MED4 Mediator of RNA polymerase II transcription subunit 4, Gallus gallus

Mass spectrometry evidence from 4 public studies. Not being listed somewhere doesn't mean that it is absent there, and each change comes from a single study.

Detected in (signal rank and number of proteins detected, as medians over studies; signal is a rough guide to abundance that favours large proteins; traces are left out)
* liver	#900 of 5300 (1 study)
* chondrogenic micromass culture	#2100 of 5900 (1 study)
* DT40 cells	#2700 of 6100 (1 study)
* midbrain	#4000 of 5800 (1 study)